== Polr2h DNA-directed RNA polymerases I, II, and III subunit RPABC3, Mus musculus ==

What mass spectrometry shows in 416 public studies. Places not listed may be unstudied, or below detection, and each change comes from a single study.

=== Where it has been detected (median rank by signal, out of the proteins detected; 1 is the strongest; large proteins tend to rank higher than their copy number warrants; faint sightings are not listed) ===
- lung adenocarcinoma cells; no. 860 of 5500 (1 study)
- bone marrow inflammatory monocytes; no. 1000 of 6700 (1 study)
- granulosa cells; no. 710 of 3200 (1 study)
- retinal progenitor cells; no. 1000 of 4700 (1 study)
- hematopoietic stem cells; no. 1100 of 5100 (2 studies, 1000 to 1100)
- marginal zone B cells; no. 1100 of 4900 (1 study)
- splenic marginal zone B cells; no. 1100 of 4900 (1 study)
- spermatocytes; no. 1400 of 7000 (1 study)
- fetal liver HSPCs; no. 1000 of 3800 (1 study)
- CD4+ T cells; no. 1300 of 6100 (9 studies, middle half 1000 to 1700)
- blood progenitor cells; no. 1600 of 8300 (1 study)
- pre-B cells; no. 970 of 3000 (2 studies, 690 to 1200)
- hematopoietic progenitor cells; no. 1500 of 6600 (1 study)
- mini-oocytes; no. 1400 of 6000 (1 study)
- alveolar macrophages; no. 1200 of 4000 (1 study)
- iKras PDAC cells; no. 1300 of 5100 (1 study)
- CD8+ T cells; no. 1500 of 6600 (13 studies, middle half 1200 to 2500)
- microglia; no. 1500 of 6000 (9 studies, middle half 1400 to 1800)
- activated CD4+ T cells; no. 1300 of 4600 (2 studies, 1100 to 1500)
- posterior presomitic mesoderm; no. 1600 of 7400 (1 study)
- spinal cord macrophages; no. 1800 of 8400 (1 study)
- head; no. 1500 of 5800 (1 study)
- morula; no. 1100 of 3300 (3 studies, 730 to 2000)
- neuroblastoma tumor; no. 1800 of 8200 (2 studies, 1300 to 2300)
- small cell lung cancer cells; no. 1600 of 5700 (1 study)
- spermatogonia; no. 1600 of 5900 (2 studies, 1000 to 2100)
- anterior presomitic mesoderm; no. 1800 of 7500 (1 study)
- activated splenocytes; no. 1500 of 5000 (1 study)
- mammary tumor cells; no. 1100 of 2700 (1 study)
- embryonic stem cells; no. 1500 of 5000 (25 studies, middle half 1200 to 2000)
- preCFU-E bone marrow progenitors; no. 1400 of 4400 (1 study)
- somites; no. 1900 of 7500 (1 study)
- kidney medullary cells; no. 1400 of 4200 (1 study)
- BV-2 cells; no. 1700 of 6000 (5 studies, 1300 to 2300)
- C2C12 myoblasts; no. 940 of 1700 (1 study)
- C2C12 myotubes; no. 1700 of 5300 (2 studies, 480 to 2800)
- thymus; no. 2000 of 7800 (3 studies, 1600 to 2900)
- cortical cultures (Mus musculus with Human alphaherpesvirus 1); no. 1500 of 4100 (1 study)
- IMG microglial cells; no. 2100 of 7700 (2 studies, 1700 to 2400)
- activated T cells; no. 1100 of 2300 (1 study)
- T-cell blasts; no. 1500 of 4100 (1 study)
- visceral adipose tissue; no. 2200 of 8700 (1 study)
- lung neutrophils; no. 1500 of 4200 (1 study)
- naive CD4+ T cells; no. 1500 of 3800 (3 studies, 1100 to 1900)
- spleen T cells; no. 1400 of 3300 (1 study)
- Th2 cells; no. 2100 of 7200 (2 studies, 1500 to 2600)
- CLU177 cells; no. 1600 of 4100 (1 study)
- gastruloids; no. 1800 of 5000 (1 study)
- neocortex; no. 1800 of 5100 (1 study)
- cortical cultures; no. 1600 of 4200 (1 study)
- Hoxb8-FL cells; no. 1300 of 2600 (1 study)
- pancreatic cancer cells; no. 2100 of 7100 (1 study)
- intestinal organoids; no. 1700 of 4600 (3 studies, 1200 to 4000)
- forebrain excitatory neurons; no. 1800 of 4700 (1 study)
- activated B cells; no. 2300 of 7800 (2 studies, 1400 to 3200)
- T cells; no. 2000 of 6100 (3 studies, 1600 to 2700)
- cardiac outflow tract; no. 2100 of 6200 (1 study)
- LM3 cells; no. 2000 of 5800 (1 study)
- Hepa 1-6 cells; no. 2100 of 6100 (2 studies, 1300 to 2900)
- Neuro-2a cells; no. 1900 of 5200 (4 studies, 850 to 2400)
- primary myoblasts; no. 1900 of 5000 (2 studies, 1800 to 2100)
- embryonic fibroblasts; no. 2200 of 6400 (19 studies, middle half 1800 to 2700)
- CT26 cells; no. 1300 of 2100 (1 study)
- MEF cells; no. 2000 of 5100 (1 study)
- intestinal epithelial cells; no. 2400 of 7300 (1 study)
- pancreatic epithelial cells; no. 2100 of 5400 (1 study)
- fibroblasts; no. 2300 of 6400 (2 studies, 1700 to 2800)
- liver-recruited macrophages; no. 1900 of 4600 (1 study)
- blastocyst; no. 1900 of 4300 (4 studies, 800 to 2100)
- preMegE bone marrow progenitors; no. 1900 of 4200 (1 study)
- splenic red pulp macrophages; no. 2300 of 6400 (1 study)
- bone marrow pro/pre-B cells; no. 1900 of 4200 (1 study)
- subcutaneous adipose tissue; no. 2300 of 6200 (2 studies, 2200 to 2300)
- embryonic cerebral cortex; no. 2300 of 6200 (2 studies, 660 to 3900)
- naive CD8+ T cells; no. 2000 of 4700 (2 studies, 1200 to 2800)
- Pfa1 cells; no. 1900 of 4100 (1 study)
- peritoneal macrophages; no. 2400 of 6800 (1 study)
- oocytes; no. 2000 of 4700 (2 studies, 90 to 3900)
- back skin; no. 1800 of 3600 (1 study)
- primary neurons; no. 2800 of 9200 (1 study)
- MutuDC cells; no. 2400 of 6400 (1 study)
- forepaw; no. 1800 of 3500 (1 study)
- NCU10K cells; no. 1800 of 3600 (1 study)
- bEnd.3 cells; no. 2300 of 5600 (1 study)
- mIMCD-3 cells; no. 2200 of 5100 (2 studies, 1500 to 2800)
- MPC3 cells; no. 1500 of 2500 (1 study)
- hepatoma cells; no. 2800 of 8600 (1 study)
- spleen; no. 2700 of 7500 (9 studies, middle half 1900 to 3200)
- tail tendon; no. 1500 of 2300 (1 study)
- ovary; no. 2600 of 6900 (2 studies, 2100 to 3100)
- AML12 cells; no. 2400 of 5800 (2 studies, 2200 to 2600)
- spleen B cells; no. 2400 of 5900 (2 studies, 2300 to 2500)
- Ba/F3 cells; no. 2200 of 4900 (3 studies, 1100 to 2700)
- paw skin; no. 2700 of 6900 (2 studies, 2600 to 2700)
- glomeruli; no. 3200 of 9700 (1 study)
- midbrain; no. 2300 of 5100 (1 study)
- embryo; no. 2400 of 5400 (2 studies, 1400 to 3400)
- muscle satellite cells; no. 1700 of 2700 (1 study)
- AML cells; no. 2400 of 5600 (1 study)
- pancreatic cancer organoids; no. 2300 of 5100 (1 study)
- round spermatids; no. 2600 of 6100 (2 studies, 2100 to 3100)
- cerebral microvessels; no. 1600 of 2300 (1 study)
- inhibitory forebrain neurons; no. 2100 of 3800 (1 study)
- B cells; no. 2600 of 6000 (3 studies, 2200 to 2900)
- astrocytes; no. 2700 of 6200 (1 study)
- dorsal root ganglion; no. 3200 of 8800 (2 studies, 3100 to 3300)
- lymph node T cells; no. 2800 of 7000 (1 study)
- cytotoxic T cells; no. 2800 of 6600 (5 studies, 2300 to 3400)
- gonadal adipose tissue; no. 2800 of 6400 (1 study)
- cortical thymic epithelial cells; no. 1900 of 2900 (1 study)
- 8-cell embryo; no. 2200 of 3900 (2 studies, 1500 to 2800)
- large intestine; no. 3000 of 7300 (1 study)
- blood basophils; no. 2100 of 3700 (1 study)
- natural killer cells; no. 2300 of 4600 (2 studies, 1800 to 2900)
- neural stem cells; no. 2200 of 4000 (3 studies, 730 to 2300)
- immortalized macrophages; no. 2500 of 4900 (1 study)
- neural retina; no. 2800 of 6200 (2 studies, 2000 to 3600)
- jejunum; no. 2600 of 5400 (3 studies, 2500 to 3200)
- cultured microglia; no. 3000 of 7000 (1 study)
- muscle stem cells; no. 2800 of 5900 (2 studies, 2600 to 2900)
- bone marrow neutrophils; no. 2400 of 4200 (1 study)
- spinal cord neural stem cells; no. 2600 of 5400 (1 study)
- brain endothelial cells; no. 3100 of 7200 (1 study)
- skin fibroblasts; no. 2700 of 5400 (1 study)
- reprogrammed hepatocytes; no. 2300 of 3800 (1 study)
- aorta; no. 2400 of 4200 (2 studies, 2200 to 2500)
- preosteoclasts; no. 2700 of 5600 (1 study)
- Paneth cells; no. 2500 of 4600 (1 study)
- RAW264.7 cells; no. 2600 of 5100 (4 studies, 1800 to 3700)
- NIH-3T3 cells; no. 2600 of 4900 (5 studies, 1600 to 3700)
- glomerular endothelial cells; no. 2300 of 4000 (1 study)
- podocytes; no. 2800 of 5500 (2 studies, 2400 to 3100)
- Th17 cells; no. 2500 of 4600 (2 studies, 1400 to 3700)
- bone marrow-derived dendritic cells; no. 2100 of 3200 (1 study)
- colon; no. 3300 of 7500 (5 studies, 2600 to 4500)
- cortical neurons; no. 2800 of 5500 (5 studies, 2500 to 3100)
- intestine; no. 3000 of 6200 (2 studies, 2300 to 3800)
- glomerulus; no. 2800 of 5100 (2 studies, 2200 to 3300)
- brown adipose tissue; no. 3000 of 6100 (3 studies, 2500 to 4200)
- MH22a cells; no. 3100 of 6300 (1 study)
- alveolar type 2 cells; no. 2400 of 3700 (1 study)
- lens; no. 2200 of 3200 (1 study)
- Paneth cells (Mus musculus with Salmonella enterica); no. 2600 of 4600 (1 study)
- peritoneal exudate cells; no. 2700 of 4700 (1 study)
- GT1-7 cells; no. 2400 of 3700 (1 study)
- sciatic nerve; no. 3300 of 7000 (3 studies, 3000 to 3400)
- mesangial cells; no. 2300 of 3500 (1 study)
- colon epithelial cells; no. 3100 of 6200 (2 studies, 1600 to 4700)
- stomach; no. 3500 of 7700 (3 studies, 2800 to 4300)
- bone marrow monocytes; no. 2600 of 4200 (1 study)
- retina; no. 3100 of 6100 (5 studies, 2100 to 4800)
- lung tumor; no. 2900 of 5000 (2 studies, 2600 to 3100)
- pancreas; no. 3500 of 7400 (2 studies, 3400 to 3600)
- cortical GFP-negative cells; no. 2500 of 3900 (2 studies, 2000 to 3100)
- γδT17 cells; no. 3200 of 6100 (1 study)
- hippocampus; no. 3200 of 6200 (14 studies, middle half 3000 to 4000)
- testis; no. 3500 of 7200 (5 studies, 1700 to 4000)
- soleus muscle; no. 2900 of 4800 (1 study)
- Hoxb8 progenitor cells; no. 2900 of 4800 (1 study)
- cerebellum; no. 3400 of 6500 (4 studies, 2200 to 4400)
- dentate gyrus granule cell layer; no. 2600 of 3700 (1 study)
- J774A.1 cells; no. 3200 of 5900 (1 study)
- kidney glomerulus; no. 3900 of 8800 (1 study)
- lung fibroblasts; no. 3500 of 7100 (1 study)
- hepatocytes; no. 3400 of 6600 (3 studies, 1100 to 5300)
- peritoneal mast cells; no. 2900 of 4700 (1 study)
- bone marrow-derived macrophages; no. 3400 of 6200 (7 studies, 2100 to 4300)
- calvarial osteoblasts; no. 3000 of 4800 (1 study)
- small intestine; no. 3600 of 6900 (1 study)
- cortical neurons (Mus musculus with West Nile virus); no. 3000 of 4800 (1 study)
- B16-F10 cells; no. 3700 of 7400 (1 study)
- cecum; no. 2800 of 4200 (1 study)
- bone marrow; no. 3800 of 7600 (2 studies, 3500 to 4100)
- N9 microglia; no. 3500 of 6300 (1 study)
- hippocampal graft (Homo sapiens with Mus musculus); no. 3900 of 7600 (1 study)
- lung; no. 3600 of 6600 (11 studies, middle half 2900 to 3900)
- hippocampal neurons; no. 3800 of 7300 (2 studies, 3000 to 4700)
- tenocytes; no. 3500 of 6200 (1 study)
- pluripotent stem cells; no. 3700 of 7000 (1 study)
- immortalized bone marrow-derived macrophages; no. 3200 of 5100 (3 studies, 2100 to 3300)
- epididymal white adipose tissue; no. 3400 of 5900 (2 studies, 3000 to 3900)
- kidney; no. 3700 of 6600 (10 studies, middle half 3600 to 3900)
- striatum; no. 3800 of 7000 (2 studies, 2400 to 5100)
- heart left ventricle; no. 3300 of 5100 (1 study)
- liver; no. 3600 of 6200 (29 studies, middle half 3100 to 4100)
- corpus callosum; no. 3100 of 4500 (1 study)
- CGR8 cells; no. 3600 of 6000 (1 study)
- liver sinusoidal endothelial cells; no. 3700 of 6500 (1 study)
- cerebral cortex; no. 3800 of 6800 (7 studies, 940 to 4600)
- LLC cells; no. 3400 of 5500 (1 study)
- brain; no. 3900 of 6900 (15 studies, middle half 3500 to 4800)
- ML-1 cells; no. 3900 of 7000 (1 study)
- ileum; no. 3700 of 6100 (1 study)
- B16 cells; no. 3600 of 5600 (1 study)
- adipose tissue; no. 3800 of 6500 (1 study)
- thalamus; no. 4500 of 8800 (1 study)
- diaphragm; no. 3800 of 6100 (1 study)
- pancreatic islets; no. 4100 of 7200 (4 studies, 3500 to 5100)
- heart; no. 3400 of 5000 (4 studies, 2000 to 4500)
- spinal cord stem cell cultures; no. 3400 of 4900 (1 study)
- subcutaneous white adipose tissue; no. 3800 of 6100 (3 studies, 3100 to 4100)
- C2C12 cells; no. 4200 of 7200 (1 study)
- NSC-34 cells; no. 3900 of 6300 (1 study)
- pericytes; no. 3500 of 5000 (1 study)
- BMA3.1A7 cells; no. 3700 of 5500 (1 study)
- left atrium; no. 3800 of 5500 (1 study)
- forebrain; no. 4400 of 7600 (1 study)
- right atrium; no. 3800 of 5500 (1 study)
- kidney tubules; no. 4100 of 6100 (2 studies, 3500 to 4600)
- thoracic aorta; no. 4900 of 7900 (1 study)
- MIN6 cells; no. 5000 of 8300 (1 study)

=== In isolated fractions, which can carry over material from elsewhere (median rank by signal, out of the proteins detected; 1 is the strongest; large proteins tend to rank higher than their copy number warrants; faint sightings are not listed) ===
- brain microvessels, microvascular fragments; no. 420 of 9100 (1 study)
- embryonic stem cells, nucleus; no. 570 of 5400 (2 studies, 260 to 880)
- embryonic stem cells, nuclear extract; no. 690 of 3200 (2 studies, 660 to 720)
- embryonic stem cells, chromatin; no. 1100 of 6100 (2 studies, 450 to 1700)
- brain, nucleus; no. 790 of 3100 (1 study)
- liver, nucleus; no. 770 of 2800 (1 study)
- embryonic stem cells, cytosol; no. 850 of 3300 (1 study)
- brain, pericentric heterochromatin; no. 810 of 2800 (1 study)
- C2C12 cells, nucleus; no. 1500 of 5800 (1 study)
- cerebral cortex, cytosol; no. 2200 of 8200 (1 study)
- hippocampus, cytosol; no. 2200 of 7800 (1 study)
- kidney, nuclear extract; no. 2100 of 7200 (1 study)
- bone marrow, cytoplasm; no. 2300 of 8000 (1 study)

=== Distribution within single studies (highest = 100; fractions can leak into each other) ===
- blastocyst 100, morula 95, 8-cell embryo 51, 4-cell embryo 40, down to MII oocytes 19
- microglia 100, BV-2 cells 61, cultured microglia 22
- stomach 100, gonadal adipose tissue 97, large intestine 93, spleen 84, down to small intestine 41

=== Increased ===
- primary B cells from mouse lymph nodes | activated vs naive | 1.8-fold (n=3)
- isolated colonic epithelial cells of mice | Citrobacter rodentium infection (14 days) vs uninfected, in epithelial Dhps-deleted mice | 4.2-fold (n=3)
- mouse embryonic fibroblasts and early iPSC colonies during reprogramming with Yamanaka factors | day 3 vs day 0 of reprogramming, wild-type | 2.1-fold (n=3)
- mouse embryonic fibroblasts and early iPSC colonies during reprogramming with Yamanaka factors | day 3 vs day 0 of reprogramming, CYLD-deficient | 1.9-fold (n=3)
- epididymal visceral white adipose tissue of mice | 8 weeks high-fat diet vs 8 weeks regular chow | 2.3-fold (n=5)
- epididymal visceral white adipose tissue of mice | 4 weeks high-fat diet then 4 weeks chow vs 8 weeks regular chow | 1.9-fold (n=5)
- heart tissue of mice | heterozygous Chchd10 mutant knock-in vs wild type | 1.3-fold (n=4)
- kidney of male mice | ischemia-reperfusion injury vs sham, both on control diet | 1.5-fold (n=3)
- oocyte-like cells (mini-oocytes) induced in culture from mouse embryonic stem cells vs fully grown oocytes collected from ovaries of mice | 4F mini-oocytes (day 21) vs in vivo fully grown oocytes | 5-fold (n=3)
- oocyte-like cells (mini-oocytes) induced in culture from mouse embryonic stem cells vs fully grown oocytes collected from ovaries of mice | 8F mini-oocytes (day 21) vs in vivo fully grown oocytes | 3.2-fold (n=3)
- mouse oocytes and preimplantation embryos | morula vs 8-cell embryo | 1.6-fold (n=3)
- naive CD4+ T cells purified from spleens of mice | 24 h activation with anti-CD3/CD28 vs resting, young mice | 1.8-fold (n=3)

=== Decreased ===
- brain of C57BL/6J mice | 4 weeks vs 1 week of age | 1.6-fold (n=9)
- decellularized extracellular matrix of colon from mice | DSS colitis day 80 vs healthy | 3.2-fold (n=5)
- kidney of C57BL/6J mice | 4 weeks vs 1 week of age | 1.8-fold (n=10)
- neocortex lysate of CD-1 mice | E15.5 vs E14 | 1.8-fold (n=3)
- oocytes isolated from mouse ovaries | postnatal day 15 vs day 10 | 2.6-fold (n=6)

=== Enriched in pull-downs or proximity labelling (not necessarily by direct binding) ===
- immunoprecipitates from mouse DPY30-mAID embryonic stem cells | anti-RNAPII pull-down vs IgG control, DMSO-treated cells | 26-fold (n=3)
- immunoprecipitates from mouse DPY30-mAID embryonic stem cells | anti-RNAPII pull-down vs IgG control, auxin-treated cells (8 h) | 25-fold (n=3)
- ChIP pull-downs of crosslinked chromatin from mouse liver | TRF2 ChIP vs IgG ChIP | 2.1-fold (n=4)
- anti-pSer2-RNAPII immunoprecipitates from mouse embryonic fibroblasts vs anti-IgG control immunoprecipitates from mouse embryonic fibroblasts | pSer2-RNAPII pull-down vs IgG control | 66-fold (n=3)
- streptavidin pull-downs with biotinylated RNA oligonucleotides from lysate of mouse NSC-34 cells | Biotin-pd7SK pull-down vs scrambled Biotin-scr control | quantified only in 7SK pull-down (n=3)
- anti-FLAG pull-downs from nuclear extracts of mouse P19 cells expressing Trnp1 | FLAG-Trnp1 pull-down vs untagged Trnp1 control | 2.4-fold (n=3)
- antibody-guided proximity-labeling pull-downs from mouse RAW264.7 macrophage cells | SSBP1 antibody vs PABPC1 antibody | 3.1-fold (n=3)

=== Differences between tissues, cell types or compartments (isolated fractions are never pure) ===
- Mus musculus bone marrow monocytes | CD11b-high vs CD11b-low precursors, both from control mice | 2.1-fold lower (n=4)
- Mus musculus | GFP-positive interneurons vs GFP-negative cells, both sham | 3-fold higher (n=6)
- mouse neural stem cells | nucleus vs whole cell input | 1.9-fold higher (n=4)
- Mus musculus | preCFU-E vs preMegE, both wild type | 1.6-fold higher (n=3)
- Mus musculus | outer nuclear layer vs photoreceptor segments, in control mice | 11-fold higher (n=6)
- Mus musculus T-cell blasts | TIS vs parental cell lysate | 2-fold lower (n=3)
- Mus musculus T-cell blasts | exosomes vs parental cell lysate | 3.3-fold lower (n=3)
- Mus musculus T-cell blasts | exosomes vs parental cell lysate | 2.6-fold lower (n=3)